**Ube2o (E3-independent) E2 ubiquitin-conjugating enzyme UBE2O, Mus musculus [Q6ZPJ3] (entries 1 to 179 of 358)**

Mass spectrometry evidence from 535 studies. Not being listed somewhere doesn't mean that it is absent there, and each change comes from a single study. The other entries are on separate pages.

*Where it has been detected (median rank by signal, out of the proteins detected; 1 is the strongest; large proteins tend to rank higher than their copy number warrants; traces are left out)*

* reticulocytes | rank 12 of 2000 (1 study)
* lens fiber cells | rank 110 of 2300 (1 study)
* MH22a cells | rank 310 of 6300 (1 study)
* Hepa 1-6 cells | rank 350 of 7800 (1 study)
* embryo head | rank 510 of 7400 (1 study)
* Purkinje cells | rank 370 of 2600 (1 study)
* spermatocytes | rank 600 of 7000 (1 study)
* spermatogonia | rank 580 of 5900 (2 studies, 420 to 740)
* prefrontal cortex | rank 590 of 5600 (4 studies, 220 to 1000)
* dorsal root ganglion | rank 700 of 7900 (3 studies, 630 to 1200)
* cortical neurons (Mus musculus with West Nile virus) | rank 600 of 4800 (1 study)
* lens | rank 480 of 3100 (2 studies, 260 to 700)
* midbrain | rank 620 of 5100 (1 study)
* ventral tegmental area | rank 510 of 3200 (1 study)
* thalamus | rank 680 of 5200 (2 studies, 470 to 900)
* embryonic cerebral cortex | rank 790 of 6200 (2 studies, 500 to 1100)
* medial prefrontal cortex | rank 510 of 2400 (1 study)
* cultured hippocampal neurons | rank 700 of 4400 (1 study)
* E0771 cells | rank 840 of 6000 (1 study)
* LLC cells | rank 820 of 5500 (1 study)
* cortico-hippocampal neurons | rank 700 of 3800 (1 study)
* mixed forebrain culture | rank 680 of 3300 (1 study)
* B16 cells | rank 900 of 5600 (1 study)
* B16-F10 cells | rank 1000 of 7400 (1 study)
* peripheral nerve | rank 680 of 2900 (1 study)
* frontal cortex | rank 950 of 5400 (2 studies, 940 to 950)
* cortical astrocytes | rank 1000 of 6500 (1 study)
* corpus callosum | rank 930 of 5100 (2 studies, 750 to 1100)
* olfactory bulb | rank 790 of 3600 (3 studies, 620 to 1000)
* ML-1 cells | rank 1100 of 7000 (1 study)
* neocortex | rank 960 of 5100 (1 study)
* brain | rank 910 of 4400 (46 studies, middle half 620 to 1200)
* gastruloids | rank 1000 of 5000 (1 study)
* somites | rank 1200 of 7500 (1 study)
* cerebral cortex | rank 990 of 4800 (14 studies, middle half 530 to 1200)
* N9 microglia | rank 1200 of 6300 (1 study)
* striatum | rank 1000 of 5100 (9 studies, middle half 800 to 1100)
* NSC-34 cells | rank 1200 of 6300 (1 study)
* anterior presomitic mesoderm | rank 1300 of 7500 (1 study)
* posterior presomitic mesoderm | rank 1300 of 7400 (1 study)
* head | rank 1200 of 5800 (1 study)
* MII oocytes | rank 1100 of 5200 (3 studies, 990 to 1200)
* hippocampus | rank 1000 of 4200 (45 studies, middle half 730 to 1400)
* hypothalamus | rank 1000 of 3900 (9 studies, middle half 940 to 1300)
* cortical neurons | rank 1100 of 4900 (9 studies, middle half 500 to 1200)
* hippocampal CA pyramidal cell layer | rank 990 of 3800 (1 study)
* brainstem | rank 1200 of 5000 (2 studies, 1100 to 1200)
* hippocampal slice culture | rank 700 of 1800 (1 study)
* diaphragm | rank 1300 of 6100 (1 study)
* cortex | rank 980 of 3400 (4 studies, 820 to 1200)
* dentate gyrus | rank 1100 of 3800 (2 studies, 940 to 1200)
* bone marrow | rank 1200 of 4400 (4 studies, 860 to 1700)
* lung fibroblasts | rank 1500 of 7100 (1 study)
* spinal cord neural stem cells | rank 1300 of 5400 (1 study)
* hippocampal neurons | rank 1500 of 7300 (2 studies, 1300 to 1800)
* femur | rank 1400 of 6200 (1 study)
* primary neurons | rank 1700 of 9200 (1 study)
* cytotoxic T cells | rank 1500 of 6600 (5 studies, 1200 to 2400)
* Pfa1 cells | rank 1200 of 4100 (1 study)
* ovary | rank 1600 of 6900 (2 studies, 820 to 2300)
* neuroblastoma tumor | rank 1700 of 8200 (2 studies, 1600 to 1800)
* activated CD4+ T cells | rank 1300 of 4600 (2 studies, 1100 to 1500)
* LM3 cells | rank 1400 of 5800 (1 study)
* Th2 cells | rank 1600 of 7200 (2 studies, 1300 to 1900)
* pelvis | rank 1500 of 6100 (1 study)
* 4-cell embryo | rank 870 of 2000 (3 studies, 720 to 1100)
* sciatic nerve | rank 1400 of 5500 (6 studies, 410 to 2000)
* spinal cord | rank 1100 of 3300 (5 studies, 870 to 1200)
* Ba/F3 cells | rank 1400 of 4900 (3 studies, 1300 to 1800)
* late 2-cell embryo | rank 1400 of 5200 (2 studies, 1300 to 1500)
* germinal vesicle oocytes | rank 1200 of 3800 (2 studies, 910 to 1500)
* spleen | rank 1600 of 6600 (11 studies, middle half 1200 to 2100)
* blood progenitor cells | rank 1800 of 8300 (1 study)
* lung adenocarcinoma cells | rank 1500 of 5500 (1 study)
* dentate gyrus granule cell layer | rank 1200 of 3700 (1 study)
* heart left ventricle | rank 1400 of 5000 (3 studies, 1300 to 2100)
* NIH-3T3 cells | rank 1400 of 4900 (7 studies, 990 to 2800)
* embryo | rank 1500 of 5400 (2 studies)
* CGR8 cells | rank 1600 of 6000 (1 study)
* full-grown oocytes | rank 1200 of 3200 (2 studies, 990 to 1400)
* oocytes | rank 1300 of 3600 (4 studies, 800 to 2500)
* blood basophils | rank 1300 of 3700 (1 study)
* forearm bone | rank 1700 of 6400 (1 study)
* pre-B cells | rank 1200 of 3100 (1 study)
* late 1-cell embryo | rank 1600 of 5200 (2 studies, 1500 to 1700)
* podocytes | rank 1900 of 7400 (1 study)
* nucleus accumbens | rank 900 of 1700 (4 studies, 660 to 920)
* pericytes | rank 1500 of 5000 (1 study)
* mast cells | rank 1800 of 6600 (1 study)
* CLU177 cells | rank 1400 of 4100 (1 study)
* medial forebrain bundle | rank 850 of 1500 (1 study)
* caudate putamen | rank 850 of 1500 (1 study)
* 2-cell embryo | rank 1100 of 2200 (1 study)
* blastocyst | rank 1600 of 5100 (2 studies)
* forebrain | rank 1600 of 4700 (2 studies, 830 to 2300)
* right atrium | rank 1700 of 5500 (1 study)
* 8-cell embryo | rank 1000 of 1900 (4 studies, 670 to 1000)
* activated B cells | rank 2000 of 7800 (2 studies)
* soleus muscle | rank 1600 of 4800 (5 studies, 950 to 2900)
* cancer-associated fibroblasts | rank 1700 of 5500 (1 study)
* metaphase II oocytes | rank 950 of 1600 (1 study)
* ventral mesencephalon | rank 900 of 1500 (1 study)
* bone marrow pro/pre-B cells | rank 1500 of 4200 (1 study)
* left atrium | rank 1800 of 5500 (1 study)
* lung | rank 1800 of 5800 (17 studies, middle half 1400 to 2700)
* MIN6 cells | rank 1800 of 5600 (2 studies, 900 to 2700)
* neural progenitor cells | rank 1600 of 4600 (2 studies, 960 to 2300)
* embryonic stem cells | rank 1700 of 5000 (24 studies, middle half 1300 to 2400)
* activated splenocytes | rank 1700 of 5000 (1 study)
* B cells | rank 2000 of 6800 (2 studies, 1100 to 2900)
* colon epithelial cells | rank 1900 of 6200 (2 studies, 1600 to 2200)
* round spermatids | rank 1900 of 6100 (2 studies, 1500 to 2400)
* paw skin | rank 2000 of 6900 (2 studies, 780 to 3300)
* pancreatic islets | rank 1900 of 5900 (5 studies, 1600 to 2400)
* 1-cell embryo | rank 1200 of 2500 (1 study)
* lymph node T cells | rank 2100 of 7000 (1 study)
* testis | rank 1900 of 5900 (7 studies, 270 to 3700)
* MPC3 cells | rank 1300 of 2500 (1 study)
* Th17 cells | rank 1700 of 4600 (2 studies, 1600 to 1900)
* forebrain excitatory neurons | rank 1800 of 4700 (1 study)
* Neuro-2a cells | rank 2200 of 6900 (3 studies, 2100 to 3600)
* motor cortex | rank 1200 of 2100 (1 study)
* morula | rank 1100 of 1600 (3 studies, 940 to 1100)
* cardiac outflow tract | rank 2100 of 6200 (1 study)
* MEF cells | rank 1900 of 5100 (1 study)
* CD8+ T cells | rank 2300 of 6800 (9 studies, middle half 2000 to 3600)
* spinal cord stem cell cultures | rank 1900 of 4900 (1 study)
* cortical GFP-negative cells | rank 1600 of 3200 (1 study)
* RAW264.7 cells | rank 2100 of 5700 (2 studies, 2100 to 2200)
* cerebellum | rank 1700 of 3600 (11 studies, middle half 1500 to 1800)
* NCU10K cells | rank 1700 of 3600 (1 study)
* retina | rank 1900 of 4500 (10 studies, middle half 1500 to 2600)
* calvaria | rank 1900 of 4600 (1 study)
* muscle | rank 1700 of 3500 (1 study)
* mini-oocytes | rank 2200 of 6000 (1 study)
* cortical cultures (Mus musculus with Human alphaherpesvirus 1) | rank 1800 of 4100 (1 study)
* neural retina | rank 2300 of 6200 (2 studies, 2200 to 2400)
* rectus femoris muscle | rank 1500 of 2700 (1 study)
* glomeruli | rank 3000 of 9700 (1 study)
* C2C12 cells | rank 2300 of 6100 (2 studies, 2200 to 2500)
* cortical cultures | rank 2000 of 4200 (1 study)
* embryonic fibroblasts | rank 2400 of 6400 (20 studies, middle half 2000 to 2700)
* skin fibroblasts | rank 2200 of 5400 (1 study)
* skeletal muscle | rank 2000 of 4200 (6 studies, 760 to 3800)
* aorta | rank 2000 of 4200 (2 studies, 1600 to 2400)
* blood plasma | rank 1500 of 2400 (1 study)
* muscle satellite cells | rank 1600 of 2700 (1 study)
* proximal colon | rank 2400 of 5900 (1 study)
* colon (Mus musculus with Citrobacter rodentium) | rank 2200 of 4700 (1 study)
* right ventricle | rank 2200 of 5000 (2 studies, 1800 to 2600)
* tenocytes | rank 2500 of 6200 (1 study)
* Pfa1 embryonic fibroblasts | rank 1700 of 2800 (1 study)
* neural stem cells | rank 2100 of 4000 (3 studies, 1600 to 2400)
* inhibitory forebrain neurons | rank 2000 of 3800 (1 study)
* fibroblasts | rank 2600 of 6400 (2 studies, 2600 to 2700)
* BMA3.1A7 cells | rank 2500 of 5500 (1 study)
* pancreatic cancer cells | rank 2800 of 7100 (1 study)
* primary myoblasts | rank 2600 of 6000 (1 study)
* lung tumor | rank 2400 of 5000 (2 studies, 2300 to 2500)
* pancreas | rank 2800 of 7000 (3 studies, 370 to 2900)
* T cells | rank 2800 of 6800 (2 studies, 2500 to 3100)
* lineage-negative bone marrow cells | rank 2200 of 4000 (1 study)
* kidney | rank 2800 of 6600 (11 studies, middle half 2100 to 3700)
* MutuDC cells | rank 2800 of 6400 (1 study)
* heart | rank 2400 of 4700 (18 studies, middle half 2000 to 2900)
* preosteoclasts | rank 2600 of 5600 (1 study)
* bone marrow inflammatory monocytes | rank 2800 of 6700 (1 study)
* nucleus pulposus | rank 2300 of 4300 (1 study)
* thoracic aorta | rank 3100 of 7900 (1 study)
* spleen B cells | rank 2700 of 5900 (2 studies, 2700 to 2800)
* immortalized bone marrow-derived macrophages | rank 2500 of 5100 (3 studies, 1500 to 2600)
* oocytes and preimplantation embryos | rank 1800 of 2600 (1 study)
* quadriceps muscle | rank 2500 of 4700 (2 studies, 2200 to 2700)
* spinal cord macrophages | rank 3300 of 8400 (1 study)
* left ventricle | rank 2500 of 4900 (4 studies, 1800 to 3100)
* cardiomyocytes | rank 2800 of 5800 (2 studies, 2200 to 3400)
* astrocytes | rank 3100 of 6800 (2 studies, 2300 to 3800)
* pancreatic cancer organoids | rank 2700 of 5100 (1 study)
* ileum | rank 2900 of 6100 (1 study)